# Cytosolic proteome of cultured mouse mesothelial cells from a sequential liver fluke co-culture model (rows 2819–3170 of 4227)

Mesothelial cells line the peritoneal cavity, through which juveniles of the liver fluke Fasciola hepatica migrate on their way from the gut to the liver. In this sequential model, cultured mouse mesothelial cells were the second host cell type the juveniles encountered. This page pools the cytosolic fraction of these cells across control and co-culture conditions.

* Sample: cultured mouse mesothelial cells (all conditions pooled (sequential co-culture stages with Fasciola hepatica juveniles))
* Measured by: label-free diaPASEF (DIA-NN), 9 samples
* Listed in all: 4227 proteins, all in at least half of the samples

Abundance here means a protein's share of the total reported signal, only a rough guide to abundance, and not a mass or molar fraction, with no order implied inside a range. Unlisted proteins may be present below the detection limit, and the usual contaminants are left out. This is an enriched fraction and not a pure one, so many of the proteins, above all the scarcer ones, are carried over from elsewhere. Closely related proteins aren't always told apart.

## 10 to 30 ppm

| Gene name | Description | Usual location |
| --- | --- | --- |
| Aak1 | AP2-associated protein kinase 1 | cell membrane and membrane |
| Aasdhppt | L-aminoadipate-semialdehyde dehydrogenase-phosphopantetheinyl transferase | cytoplasm and cytosol |
| Abcd3 | ATP-binding cassette sub-family D member 3 | peroxisome |
| Abhd4 | (Lyso)-N-acylphosphatidylethanolamine lipase |  |
| Acbd6 | Acyl-CoA-binding domain-containing protein 6 | cytoplasm and nucleus |
| Adat1 | tRNA-specific adenosine deaminase 1 |  |
| Agfg2 | Arf-GAP domain and FG repeat-containing protein 2 |  |
| Aifm1 | Apoptosis-inducing factor 1, mitochondrial | mitochondrion and cytoplasm |
| Akap8l | A-kinase anchor protein 8-like | nucleus and pml body |
| Aldh6a1 | Methylmalonate-semialdehyde/malonate-semialdehyde dehydrogenase [acylating], mitochondrial | mitochondrion |
| Ank3 | Ankyrin-3 | cytoplasm and cytoskeleton |
| Ankrd13a | Ankyrin repeat domain-containing protein 13A | cell membrane and late endosome |
| Ap3s2 | AP-3 complex subunit sigma-2 | Golgi and cytoplasmic vesicle membrane |
| Ap4b1 | AP-4 complex subunit beta-1 | Golgi |
| Appl2 | DCC-interacting protein 13-beta | early endosome membrane and nucleus |
| Arfgef2 | Brefeldin A-inhibited guanine nucleotide-exchange protein 2 | cytoplasm and membrane |
| Arglu1 | Arginine and glutamate-rich protein 1 | nucleus and chromosome |
| Arhgap6 | Rho GTPase-activating protein 6 | cytoplasm |
| Arhgef18 | Rho guanine nucleotide exchange factor 18 | cytoplasm and cytoskeleton |
| Arhgef5 | Rho guanine nucleotide exchange factor 5 | nucleus and cytoplasm |
| Arih2 | E3 ubiquitin-protein ligase ARIH2 | nucleus and cytoplasm |
| Arrb2 | Beta-arrestin-2 | cytoplasm and nucleus |
| Atg2b | Autophagy-related protein 2 homolog B | preautophagosomal structure membrane and lipid droplet |
| Atl3 | Atlastin-3 | endoplasmic reticulum |
| Atr | Serine/threonine-protein kinase ATR | nucleus and chromosome |
| Atrx | Transcriptional regulator ATRX | nucleus and chromosome |
| Atxn3 | Ataxin-3 | nucleus and lysosome |
| B3glct | Beta-1,3-glucosyltransferase | endoplasmic reticulum |
| B3gntl1 | Queuosine-tRNA galactosyltransferase | cytoplasm |
| Bad | Bcl2-associated agonist of cell death | mitochondrion and cytoplasm |
| Bag5 | BAG family molecular chaperone regulator 5 |  |
| Bcr | Breakpoint cluster region protein | postsynaptic density and cell projection |
| Bnip2 | BCL2/adenovirus E1B 19 kDa protein-interacting protein 2 | cytoplasm and perinuclear region |
| Bod1l | Biorientation of chromosomes in cell division protein 1-like 1 | chromosome |
| Brat1 | Integrator complex assembly factor BRAT1 | nucleus and cytoplasm |
| Brd7 | Bromodomain-containing protein 7 | nucleus and chromosome |
| Btaf1 | B-TFIID TATA-box binding protein associated factor 1 |  |
| Cactin | Splicing factor Cactin | nucleus and cytoplasm |
| Calcoco1 | Calcium-binding and coiled-coil domain-containing protein 1 | cytoplasm and nucleus |
| Ccdc12 | Coiled-coil domain-containing protein 12 |  |
| Ccdc85b | Coiled-coil domain-containing protein 85B | nucleus and cytoplasm |
| Ccdc86 | Coiled-coil domain-containing protein 86 | nucleus and chromosome |
| Ccnd1 | G1/S-specific cyclin-D1 | nucleus and cytoplasm |
| Ccnh | Cyclin-H | nucleus |
| Cd151 | CD151 antigen | cell membrane |
| Cdc20 | Cell division cycle protein 20 homolog | cytoplasm and cytoskeleton |
| Cdr2l | Cerebellar degeneration-related protein 2-like |  |
| Chchd2 | Coiled-coil-helix-coiled-coil-helix domain-containing protein 2 | nucleus and mitochondrion |
| Chp1 | Calcineurin B homologous protein 1 | nucleus and cytoplasm |
| Chtf18 | Chromosome transmission fidelity protein 18 homolog | nucleus |
| Chuk | Inhibitor of nuclear factor kappa-B kinase subunit alpha | cytoplasm and nucleus |
| Cit | Citron Rho-interacting kinase | cytoplasm |
| Cks2 | Cyclin-dependent kinases regulatory subunit 2 |  |
| Clpp | ATP-dependent Clp protease proteolytic subunit, mitochondrial | mitochondrion |
| Cluap1 | Clusterin-associated protein 1 | cell projection and cilium |
| Cnot4 | CCR4-NOT transcription complex subunit 4 | cytoplasm and nucleus |
| Cnot6l | CCR4-NOT transcription complex subunit 6-like | cytoplasm and nucleus |
| Cnot7 | CCR4-NOT transcription complex subunit 7 | nucleus and cytoplasm |
| Cog1 | Conserved oligomeric Golgi complex subunit 1 | Golgi |
| Cog2 | Conserved oligomeric Golgi complex subunit 2 | Golgi |
| Cog6 | Conserved oligomeric Golgi complex subunit 6 | Golgi |
| Cox17 | Cytochrome c oxidase copper chaperone | mitochondrion and cytoplasm |
| Crtap | Cartilage-associated protein | secreted and extracellular space |
| Cspg4 | Chondroitin sulfate proteoglycan 4 | cell membrane and apical cell membrane |
| Ctnnb1 | Catenin beta-1 | cytoplasm and nucleus |
| Cul7 | Cullin-7 | cytoplasm and cytoskeleton |
| Cwc25 | Pre-mRNA-splicing factor CWC25 homolog | nucleus |
| Cyth2/Cyth1 | Cytohesin-2 | cell membrane and cytoplasm |
| Dcaf5 | DDB1- and CUL4-associated factor 5 |  |
| Dctd | Deoxycytidylate deaminase |  |
| Dctn5 | Dynactin subunit 5 | cytoplasm and cytoskeleton |
| Ddhd2 | Triacylglycerol hydrolase DDHD2 | cytoplasm and cytosol |
| Ddias | DNA damage-induced apoptosis suppressor protein | cytoplasm and nucleus |
| Ddost | Dolichyl-diphosphooligosaccharide--protein glycosyltransferase 48 kDa subunit | endoplasmic reticulum |
| Ddx49 | Probable ATP-dependent RNA helicase DDX49 | nucleus and nucleolus |
| Desi1 | Desumoylating isopeptidase 1 | cytoplasm and nucleus |
| Dhrs11 | Dehydrogenase/reductase SDR family member 11 | secreted |
| Dhx32 | Putative pre-mRNA-splicing factor ATP-dependent RNA helicase DHX32 | nucleus and mitochondrion |
| Dhx37 | DEAH (Asp-Glu-Ala-His) box polypeptide 37 |  |
| Dimt1 | Dimethyladenosine transferase | nucleus and nucleoplasm |
| Dip2a | Disco-interacting protein 2 homolog A | cell membrane and mitochondrion |
| Dnajb11 | DnaJ homolog subfamily B member 11 | endoplasmic reticulum |
| Dnajb2 | DnaJ homolog subfamily B member 2 | cytoplasm and nucleus |
| Dnajc13 | DnaJ heat shock protein family (Hsp40) member C13 |  |
| Dnajc21 | DnaJ homolog subfamily C member 21 | cytoplasm and nucleus |
| Dnajc25 | DnaJ homolog subfamily C member 25 | membrane |
| Dock11 | Dedicator of cytokinesis protein 11 |  |
| Dph2 | 2-(3-amino-3-carboxypropyl)histidine synthase subunit 2 |  |
| Dph6 | Diphthine--ammonia ligase |  |
| Dpp7 | Dipeptidyl peptidase 2 | lysosome and cytoplasmic vesicle |
| Dpp8 | Dipeptidyl peptidase 8 | cytoplasm |
| Dst | Dystonin | cytoplasm and cytoskeleton |
| Edem3 | ER degradation-enhancing alpha-mannosidase-like protein 3 | endoplasmic reticulum |
| Eed | Polycomb protein EED | nucleus and chromosome |
| Ensa | Alpha-endosulfine | cytoplasm |
| Eps8 | Epidermal growth factor receptor kinase substrate 8 | cytoplasm and cell cortex |
| Ergic3 | Endoplasmic reticulum-Golgi intermediate compartment protein 3 | endoplasmic reticulum and Golgi |
| Eri3 | ERI1 exoribonuclease 3 |  |
| Ero1b | ERO1-like protein beta | endoplasmic reticulum |
| Exoc5 | Exocyst complex component 5 | cytoplasm and midbody |
| Exosc7 | Exosome complex exonuclease RRP42 | nucleus and nucleolus |
| Fahd1 | Oxaloacetate tautomerase FAHD1, mitochondrial | mitochondrion and cytoplasm |
| Fancd2 | Fanconi anemia group D2 protein homolog | nucleus |
| Fanci | Fanconi anemia group I protein homolog | nucleus and cytoplasm |
| Fbxl18 | F-box and leucine-rich repeat protein 18 |  |
| Fbxo30 | F-box only protein 30 |  |
| Fbxo6 | F-box only protein 6 | cytoplasm |
| Fibp | Acidic fibroblast growth factor intracellular-binding protein | nucleus and endomembrane system |
| Fn1 | Fibronectin | secreted and extracellular space |
| Folr1 | Folate receptor alpha | cell membrane and apical cell membrane |
| Fosl1 | Fos-related antigen 1 | nucleus |
| Fscn1 | Fascin | cytoplasm and cytosol |
| Fstl1 | Follistatin-related protein 1 | secreted |
| Fut11 | GDP-fucose protein O-fucosyltransferase 4 | endoplasmic reticulum |
| Galnt2 | Polypeptide N-acetylgalactosaminyltransferase 2 | Golgi and secreted |
| Gatad2a | Transcriptional repressor p66 alpha | nucleus and chromosome |
| Gatd3 | Glutamine amidotransferase-like class 1 domain-containing protein 3, mitochondrial | mitochondrion |
| Gcc1 | GRIP and coiled-coil domain-containing protein 1 | cytoplasm and Golgi |
| Git2 | ARF GTPase-activating protein GIT2 |  |
| Gja1 | Gap junction alpha-1 protein | cell membrane and cell junction |
| Glipr2 | Golgi-associated plant pathogenesis-related protein 1 | Golgi |
| Glyr1 | Cytokine-like nuclear factor N-PAC | nucleus and chromosome |
| Golph3 | Golgi phosphoprotein 3 | Golgi and mitochondrion |
| Golph3l | Golgi phosphoprotein 3-like | Golgi |
| Gorab | RAB6-interacting golgin | cytoplasm and Golgi |
| Gosr2 | Golgi SNAP receptor complex member 2 | Golgi and endoplasmic reticulum |
| Gpn3 | GPN-loop GTPase 3 |  |
| Gsdmd | Gasdermin-D | cytoplasm and cytosol |
| Gtf3c1 | General transcription factor 3C polypeptide 1 | nucleus |
| Gtf3c3 | General transcription factor IIIC, polypeptide 3 |  |
| Gtf3c4 | General transcription factor 3C polypeptide 4 | nucleus |
| Hadhb | Trifunctional enzyme subunit beta, mitochondrial | mitochondrion and endoplasmic reticulum |
| Hectd3 | E3 ubiquitin-protein ligase HECTD3 | cytoplasm and perinuclear region |
| Helz2 | 3'-5' exoribonuclease HELZ2 | cytoplasm |
| Herc2 | E3 ubiquitin-protein ligase HERC2 | cytoplasm and cytoskeleton |
| Hibadh | 3-hydroxyisobutyrate dehydrogenase, mitochondrial | mitochondrion |
| Hspg2 | Basement membrane-specific heparan sulfate proteoglycan core protein | secreted and extracellular space |
| Htra2 | Serine protease HTRA2, mitochondrial | mitochondrion |
| Htt | Huntingtin | cytoplasm and nucleus |
| Iars2 | Isoleucine--tRNA ligase, mitochondrial | mitochondrion |
| Ift56 | Intraflagellar transport protein 56 | cell projection and cilium |
| Inf2 | Inverted formin-2 | cytoplasm and perinuclear region |
| Inpp5b | Type II inositol 1,4,5-trisphosphate 5-phosphatase | cytoplasm and cytosol |
| Ints14 | Integrator complex subunit 14 | nucleus |
| Irf2bp1 | Interferon regulatory factor 2-binding protein 1 | nucleus |
| Kank2 | KN motif and ankyrin repeat domain-containing protein 2 | cytoplasm and mitochondrion |
| Kdm2a | Lysine-specific demethylase 2A | nucleus and nucleoplasm |
| Klhl11 | Kelch-like protein 11 |  |
| Kpna1 | Importin subunit alpha-5 | cytoplasm and nucleus |
| Kri1 | Protein KRI1 homolog |  |
| Lamc1 | Laminin subunit gamma-1 | secreted and extracellular space |
| Lig3 | DNA ligase 3 | nucleus |
| Lig4 | DNA ligase 4 | nucleus |
| Llgl1 | Lethal(2) giant larvae protein homolog 1 | early endosome membrane and Golgi |
| Lmna | Prelamin-A/C | nucleus and nucleoplasm |
| Lpar1 | Lysophosphatidic acid receptor 1 | cell surface and cell membrane |
| Lrch3 | DISP complex protein LRCH3 | cytoplasm |
| Maged2 | Melanoma-associated antigen D1 |  |
| Map1a | Microtubule-associated protein 1A | cytoplasm and cytoskeleton |
| Map2k3 | Dual specificity mitogen-activated protein kinase kinase 3 |  |
| Map3k20 | Mitogen-activated protein kinase kinase kinase 20 | cytoplasm and nucleus |
| Map7d1 | MAP7 domain-containing protein 1 | cytoplasm and cytoskeleton |
| Mapk10/Mapk8/Mapk9 | Mitogen-activated protein kinase 10 | cytoplasm and membrane |
| Mapk8 | Mitogen-activated protein kinase 8 | cytoplasm and nucleus |
| Med1 | Mediator of RNA polymerase II transcription subunit 1 | nucleus |
| Med30 | Mediator of RNA polymerase II transcription subunit 30 | nucleus |
| Mettl16 | RNA N(6)-adenosine-methyltransferase METTL16 | nucleus and cytoplasm |
| Mki67 | Proliferation marker protein Ki-67 | chromosome and nucleus |
| Mphosph10 | U3 small nucleolar ribonucleoprotein protein MPP10 | nucleus and nucleolus |
| Mpp1 | 55 kDa erythrocyte membrane protein | cell membrane and cell projection |
| Mri1 | Methylthioribose-1-phosphate isomerase | cytoplasm and nucleus |
| Mrpl24 | Large ribosomal subunit protein uL24m | mitochondrion |
| Mta3 | Metastasis-associated protein MTA3 | nucleus and cytoplasm |
| Mycbp2 | E3 ubiquitin-protein ligase MYCBP2 | nucleus and cell projection |
| Myo9b | Unconventional myosin-IXb | cytoplasm and cell cortex |
| Myof | Myoferlin | cell membrane and nucleus |
| Naa12 | N-terminal amino-acid N(alpha)-acetyltransferase NatA |  |
| Nadk | NAD kinase |  |
| Nck1 | SH2/SH3 adapter protein Nck1 | cytoplasm and endoplasmic reticulum |
| Nck2 | Cytoplasmic protein NCK2 | cytoplasm and endoplasmic reticulum |
| Ncs1 | Neuronal calcium sensor 1 | Golgi and postsynaptic density |
| Ncstn | Nicastrin | membrane and cytoplasmic vesicle membrane |
| Nf2 | Merlin | cell membrane and cell projection |
| Nfs1 | Cysteine desulfurase | mitochondrion |
| Nhp2 | H/ACA ribonucleoprotein complex subunit 2 | nucleus and nucleolus |
| Nid1 | Nidogen-1 | secreted and extracellular space |
| Nit1 | Deaminated glutathione amidase | mitochondrion and cytoplasm |
| Nkrf | NF-kappa-B-repressing factor | nucleus and nucleolus |
| Nmnat3 | Nicotinamide/nicotinic acid mononucleotide adenylyltransferase 3 | mitochondrion |
| Nnt | NAD(P) transhydrogenase, mitochondrial | mitochondrion |
| Nomo1 | BOS complex subunit NOMO1 | endoplasmic reticulum |
| Nsd2 | Histone-lysine N-methyltransferase NSD2 | nucleus and chromosome |
| Nsrp1 | Nuclear speckle splicing regulatory protein 1 | nucleus |
| Nup58 | Nucleoporin p58/p45 | nucleus and nuclear pore complex |
| Nvl | Nuclear valosin-containing protein-like | nucleus and nucleolus |
| Nxt1 | NTF2-related export protein 1 | nucleus and cytoplasm |
| Oplah | 5-oxoprolinase | cytoplasm and cytosol |
| Osbpl3 | Oxysterol-binding protein-related protein 3 | endoplasmic reticulum and cytoplasm |
| Otud7b/Otud7a | OTU domain-containing protein 7B | cytoplasm and nucleus |
| P3h1 | Prolyl 3-hydroxylase 1 | endoplasmic reticulum and secreted |
| Pan2 | PAN2-PAN3 deadenylation complex catalytic subunit Pan2 | cytoplasm and p-body |
| Pc | Pyruvate carboxylase, mitochondrial | mitochondrion |
| Pde4dip | Myomegalin | cytoplasm and cytoskeleton |
| Phactr4 | Phosphatase and actin regulator 4 | cytoplasm and cell projection |
| Phb2 | Prohibitin-2 | mitochondrion and cytoplasm |
| Phip | PH-interacting protein | nucleus |
| Phyh | Phytanoyl-CoA dioxygenase, peroxisomal | peroxisome |
| Pip4k2b | Phosphatidylinositol 5-phosphate 4-kinase type-2 beta | endoplasmic reticulum and cell membrane |
| Pitrm1 | Presequence protease, mitochondrial | mitochondrion |
| Pkp1 | Plakophilin-1 | nucleus and cytoplasm |
| Plk1 | Serine/threonine-protein kinase PLK1 | nucleus and chromosome |
| Plod2 | Procollagen-lysine,2-oxoglutarate 5-dioxygenase 2 | rough endoplasmic reticulum membrane |
| Plod3 | Multifunctional procollagen lysine hydroxylase and glycosyltransferase LH3 | rough endoplasmic reticulum and endoplasmic reticulum |
| Pml | Protein PML | nucleus and nucleoplasm |
| Poglut1 | Protein O-glucosyltransferase 1 | endoplasmic reticulum |
| Poglut3 | Protein O-glucosyltransferase 3 | endoplasmic reticulum |
| Poldip3 | Polymerase delta-interacting protein 3 | nucleus and cytoplasm |
| Pole4 | DNA polymerase epsilon subunit 4 | nucleus |
| Ppic | Peptidyl-prolyl cis-trans isomerase C | cytoplasm |
| Ppp1r10 | Serine/threonine-protein phosphatase 1 regulatory subunit 10 | nucleus and chromosome |
| Ppp1r13b | Apoptosis-stimulating of p53 protein 1 | cytoplasm and nucleus |
| Ppp1r13l | RelA-associated inhibitor | cytoplasm and nucleus |
| Ppp1r2 | Protein phosphatase inhibitor 2 |  |
| Ppp1r21 | Protein phosphatase 1 regulatory subunit 21 | early endosome |
| Ppp1r8 | Nuclear inhibitor of protein phosphatase 1 | nucleus |
| Ppp4r3b | Serine/threonine-protein phosphatase 4 regulatory subunit 3B | cytoplasm and cytoskeleton |
| Ppt1 | Palmitoyl-protein thioesterase 1 | lysosome and secreted |
| Prdx3 | Thioredoxin-dependent peroxide reductase, mitochondrial | mitochondrion and cytoplasm |
| Prmt7 | Protein arginine N-methyltransferase 7 | cytoplasm and cytosol |
| Prmt9 | Protein arginine N-methyltransferase 9 | cytoplasm |
| Prpf39 | Pre-mRNA-processing factor 39 | nucleus |
| Prrc1 | Protein PRRC1 | Golgi and cytoplasm |
| Pxk | PX domain-containing protein kinase-like protein | cytoplasm and cell membrane |
| Rab28 | Ras-related protein Rab-28 | cell membrane and cytoplasm |
| Rab32 | Ras-related protein Rab-32 | mitochondrion and cytoplasmic vesicle |
| Racgap1 | Rac GTPase-activating protein 1 | nucleus and cytoplasm |
| Rad50 | DNA repair protein RAD50 | nucleus and chromosome |
| Ralbp1 | RalA-binding protein 1 | cell membrane and cytoplasm |
| Ralgapb | Ral GTPase-activating protein subunit beta |  |
| Rasa1 | Ras GTPase-activating protein 1 |  |
| Rasa2 | Ras GTPase-activating protein 2 | cell membrane |
| Rbm27 | RNA-binding protein 27 | cytoplasm and nucleus |
| Rbm33 | RNA-binding protein 33 | nucleus and cytoplasm |
| Rbm5 | RNA-binding protein 5 | nucleus |
| Rbm6 | RNA binding motif protein 6 |  |
| Rbms1 | RNA-binding motif, single-stranded-interacting protein 1 | nucleus |
| Rel | Proto-oncogene c-Rel | nucleus |
| Relch | RAB11-binding protein RELCH | recycling endosome and Golgi |
| Rere | Arginine-glutamic acid dipeptide repeats protein | nucleus and pml body |
| Rfc1 | Replication factor C subunit 1 | nucleus |
| Rflnb | Refilin-B | cytoplasm and cytoskeleton |
| Rimoc1 | RAB7A-interacting MON1-CCZ1 complex subunit 1 | cytoplasm and cytosol |
| Rin1 | Ras and Rab interactor 1 | cytoplasm and membrane |
| Riok2 | Serine/threonine-protein kinase RIO2 | cytoplasm |
| Rmnd5a | E3 ubiquitin-protein ligase RMND5A | nucleus and nucleoplasm |
| Rnf126 | E3 ubiquitin-protein ligase RNF126 | cytoplasm and nucleus |
| Rpl7l1 | Large ribosomal subunit protein uL30-like 1 |  |
| Rplp1 | Large ribosomal subunit protein P1 |  |
| Rps6ka5 | Ribosomal protein S6 kinase alpha-5 | nucleus |
| Rpusd2 | Pseudouridylate synthase RPUSD2 |  |
| Rras | Ras-related protein R-Ras | cell membrane |
| Rrp1b | Ribosomal RNA processing protein 1 homolog B | nucleus and nucleolus |
| Rsrc2 | Arginine/serine-rich coiled-coil protein 2 |  |
| Rtl8b | CAAX box 1 homolog A (Human) |  |
| Rtn3 | Reticulon-3 | endoplasmic reticulum and Golgi |
| Rufy1 | RUN and FYVE domain-containing protein 1 | early endosome membrane |
| S100a10 | Protein S100-A10 |  |
| Sacs | Sacsin | cytoplasm |
| Safb2 | Scaffold attachment factor B2 | cytoplasm and nucleus |
| Scrib | Protein scribble homolog | cell membrane and cell junction |
| Scrn3 | Secernin-3 |  |
| Sec24a | Protein transport protein Sec24A | cytoplasmic vesicle and copii-coated vesicle membrane |
| Sema4c | Semaphorin-4C | postsynaptic density membrane and cytoplasmic vesicle |
| Serpinb8 | Serpin B8 | cytoplasm |
| Sfswap | Splicing factor, suppressor of white-apricot homolog | nucleus |
| Shroom3 | Protein Shroom3 | cell junction and adherens junction |
| Sil1 | Nucleotide exchange factor SIL1 | endoplasmic reticulum |
| Sipa1l3 | Signal-induced proliferation-associated 1-like protein 3 | apical cell membrane |
| Skp2 | S-phase kinase-associated protein 2 | cytoplasm and nucleus |
| Slc25a15 | Mitochondrial ornithine transporter 1 | mitochondrion |
| Slc2a1 | Solute carrier family 2, facilitated glucose transporter member 1 | cell membrane and photoreceptor inner segment |
| Slc7a1 | High affinity cationic amino acid transporter 1 | cell membrane |
| Slc7a6os | Probable RNA polymerase II nuclear localization protein SLC7A6OS | cytoplasm and nucleus |
| Sltm | SAFB-like transcription modulator | nucleus |
| Smap | Small acidic protein |  |
| Smug1 | Single-strand selective monofunctional uracil DNA glycosylase | nucleus |
| Smyd2 | N-lysine methyltransferase SMYD2 | cytoplasm and cytosol |
| Snap23 | Synaptosomal-associated protein 23 | cell membrane and synapse |
| Snf8 | Vacuolar-sorting protein SNF8 | cytoplasm and endosome membrane |
| Snip1 | Smad nuclear-interacting protein 1 | nucleus |
| Sntb2 | Beta-2-syntrophin | membrane and cytoplasmic vesicle |
| Snx30 | Sorting nexin-30 | early endosome membrane |
| Spast | Spastin | membrane and endoplasmic reticulum |
| Spats2 | Spermatogenesis-associated serine-rich protein 2 | cytoplasm |
| Stag2 | Cohesin subunit SA-2 | nucleus and chromosome |
| Stat6 | Signal transducer and transcription activator 6 | cytoplasm and nucleus |
| Stk4 | Serine/threonine-protein kinase 4 | cytoplasm and nucleus |
| Strbp | Spermatid perinuclear RNA-binding protein | cytoplasm and cytoskeleton |
| Stxbp1 | Syntaxin-binding protein 1 | cytoplasm and cytosol |
| Suclg2 | Succinate--CoA ligase [GDP-forming] subunit beta, mitochondrial | mitochondrion |
| Surf4 | Surfeit locus protein 4 | endoplasmic reticulum and Golgi |
| Synj1 | Synaptojanin-1 | cytoplasm and perinuclear region |
| Synpo | Synaptopodin | cytoplasm and cytoskeleton |
| Tacc1 | Transforming acidic coiled-coil-containing protein 1 | cytoplasm and nucleus |
| Taf15 | TAF15 RNA polymerase II, TATA box binding protein (TBP)-associated factor |  |
| Tbc1d1 | TBC1 domain family member 1 | nucleus |
| Tbc1d2b | TBC1 domain family member 2B | early endosome |
| Tbc1d9b | TBC1 domain family member 9B | membrane |
| Tbcc | Tubulin-specific chaperone C | cytoplasm |
| Tbp | TATA-box-binding protein | nucleus |
| Tbpl1 | TATA box-binding protein-like 1 | cytoplasm and nucleus |
| Tceanc2 | Transcription elongation factor A N-terminal and central domain-containing protein 2 | nucleus |
| Tdrd3 | Tudor domain-containing protein 3 | cytoplasm and nucleus |
| Tdrd7 | Tudor domain-containing protein 7 | cytoplasm |
| Tep1 | Telomerase protein component 1 | nucleus and chromosome |
| Thoc6 | THO complex subunit 6 homolog | nucleus |
| Tipin | TIMELESS-interacting protein | cytoplasm and nucleus |
| Tmed4 | Transmembrane emp24 domain-containing protein 4 | endoplasmic reticulum |
| Toe1 | Target of EGR1 protein 1 | nucleus and nucleolus |
| Trafd1 | TRAF-type zinc finger domain-containing protein 1 |  |
| Trappc6a | Trafficking protein particle complex subunit 6A | Golgi and endoplasmic reticulum |
| Trim32 | E3 ubiquitin-protein ligase TRIM32 | cytoplasm |
| Trim47 | E3 ubiquitin-protein ligase TRIM47 | cytoplasm and nucleus |
| Trmt10a | tRNA methyltransferase 10 homolog A | nucleus and nucleolus |
| Tsen15 | tRNA-splicing endonuclease subunit Sen15 | nucleus and nucleolus |
| Ttl | Tubulin--tyrosine ligase |  |
| Tubal3 | Tubulin alpha chain-like 3 | cytoplasm and cytoskeleton |
| Tubgcp4 | Gamma-tubulin complex component 4 | cytoplasm and cytoskeleton |
| Tulp3 | Tubby-related protein 3 | nucleus and cell membrane |
| Tusc2 | Tumor suppressor candidate 2 |  |
| Tut4 | Terminal uridylyltransferase 4 | nucleus and cytoplasm |
| Ubac1 | Ubiquitin-associated domain-containing protein 1 | cytoplasm |
| Ubr3 | E3 ubiquitin-protein ligase UBR3 | membrane |
| Ubxn4 | UBX domain-containing protein 4 | endoplasmic reticulum and nucleus |
| Usp34 | Ubiquitin carboxyl-terminal hydrolase 34 |  |
| Utp14a | U3 small nucleolar RNA-associated protein 14 homolog A | nucleus and nucleolus |
| Vapa | Vesicle-associated membrane protein-associated protein A | endoplasmic reticulum and cell membrane |
| Vdac2 | Non-selective voltage-gated ion channel VDAC2 | mitochondrion and membrane |
| Vps26c | Vacuolar protein sorting-associated protein 26C | endosome |
| Vps33b | Vacuolar protein sorting-associated protein 33B | late endosome membrane and lysosome |
| Vps53 | Vacuolar protein sorting-associated protein 53 homolog | Golgi and endosome membrane |
| Wdr3 | WD repeat-containing protein 3 | nucleus and nucleolus |
| Wdr44 | WD repeat-containing protein 44 | cytoplasm and cytosol |
| Wdr55 | WD repeat-containing protein 55 | nucleus and nucleolus |
| Wdr73 | Integrator complex assembly factor WDR73 | cytoplasm and cytoskeleton |
| Ythdf3 | YTH domain-containing family protein 3 | cytoplasm and cytosol |
| Zc3h11a | Zinc finger CCCH domain-containing protein 11A | nucleus |
| Zc3h13 | Zinc finger CCCH domain-containing protein 13 | nucleus and nucleoplasm |
| Zc3h14 | Zinc finger CCCH domain-containing protein 14 | nucleus |
| Zcchc8 | Zinc finger CCHC domain-containing protein 8 | nucleus and nucleoplasm |
| Zfc3h1 | Zinc finger, C3H1-type containing |  |
| Znf593 | Zinc finger protein 593 | nucleus and nucleolus |